== VIT_06s0004g07150, 40S ribosomal protein S4, Vitis vinifera ==

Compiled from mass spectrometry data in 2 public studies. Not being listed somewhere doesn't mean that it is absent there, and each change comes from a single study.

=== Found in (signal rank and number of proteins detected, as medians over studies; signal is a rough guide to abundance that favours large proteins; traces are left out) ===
- leaf petiole (Vitis vinifera with Grapevine red blotch virus) | rank 280 of 4000 (1 study)
- leaf petiole | rank 310 of 3900 (1 study)
- young leaf (Vitis vinifera with Grapevine red blotch virus) | rank 660 of 2400 (1 study)
- young leaf | rank 820 of 2400 (1 study)
- berry skin | rank 680 of 1000 (1 study)
- leaf (Vitis vinifera with Grapevine red blotch virus) | rank 1400 of 3000 (1 study)
- leaf | rank 1400 of 2900 (1 study)